## Polar metabolites in human ovarian cancer cell lines (HILIC positive-mode LC-MS)

Human ovarian cancer cell lines were grown untreated in several serum-containing media. Polar metabolites were extracted in cold 80% methanol after a saline wash. They were measured by targeted hydrophilic-interaction LC with positive-mode triple-quadrupole mass spectrometry. Each sample is a different cell line.

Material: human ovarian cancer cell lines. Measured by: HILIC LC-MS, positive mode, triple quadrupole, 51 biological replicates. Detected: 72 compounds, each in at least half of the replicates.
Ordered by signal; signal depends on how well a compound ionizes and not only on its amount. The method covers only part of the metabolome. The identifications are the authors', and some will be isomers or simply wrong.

rank,molecule,detected_in
1,Proline,51/51
2,Choline,51/51
3,Isoleucine,51/51
4,Glutamine,51/51
5,Leucine,51/51
6,Betaine,51/51
7,Phenylalanine,51/51
8,CAR 2:0,51/51
9,Creatine,51/51
10,Arginine,51/51
11,Glutamic acid,51/51
12,Histidine,51/51
13,1-Methylnicotinamide,49/51
14,Thiamine,51/51
15,Lysine,51/51
16,Valine,51/51
17,Carnitine,51/51
18,Gamma-butyrobetaine,51/51
19,Putrescine,51/51
20,Glycerophosphocholine,51/51
21,Creatinine,51/51
22,Pyroglutamic acid,51/51
23,Ornithine,51/51
24,Alanine,51/51
25,Tryptophan,51/51
26,Butyrylcarnitine or Isobutyrylcarnitine,41/51
27,Threonine,51/51
28,Taurine,51/51
29,CAR 3:0,41/51
30,Asparagine,51/51
31,Hydroxyproline,51/51
32,Aspartic acid,51/51
33,Nicotinamide,51/51
34,Methionine,51/51
35,Symmetric dimethylarginine or Asymmetric dimethylarginine,51/51
36,Serine,51/51
37,Valerylcarnitine or Isovalerylcarnitine or 2-Methylbutyroylcarnitine,41/51
38,Tyrosine,51/51
39,Allantoin,51/51
40,GABA,51/51
41,Dimethylglycine,47/51
42,Carnosine,51/51
43,Adenosine,51/51
44,Citrulline,51/51
45,Methionine sulfoxide,45/51
46,beta-Alanine,40/51
47,2'-Deoxycytidine,51/51
48,CAR 3:0;DC,41/51
49,Thymidine,51/51
50,NMMA,41/51
51,Kynurenic acid,50/51
52,Xanthosine,50/51
53,Glycine,51/51
54,N-Carbamoyl-beta-alanine,48/51
55,CAR 6:0,41/51
56,2'-Deoxyadenosine,51/51
57,Serotonin,48/51
58,CAR 16:0,41/51
59,Hexose,34/51
60,CAR 18:1,41/51
61,Homocysteine,47/51
62,S-Adenosylhomocysteine,47/51
63,Sarcosine,32/51
64,Anthranilic acid,50/51
65,Acetylglycine,45/51
66,CAR 14:0,38/51
67,CAR 18:0,39/51
68,Heptanoylcarnitine,40/51
69,Anserine,40/51
70,CAR 12:0,37/51
71,5-Hydroxyindoleacetic acid,40/51
72,CAR 20:4,32/51

Proline, choline, isoleucine, glutamine, leucine and betaine lead the list, with acetylcarnitine close behind. Intensities depend on how well each compound ionizes, so glycine and hexose rank far lower than their likely cellular amounts.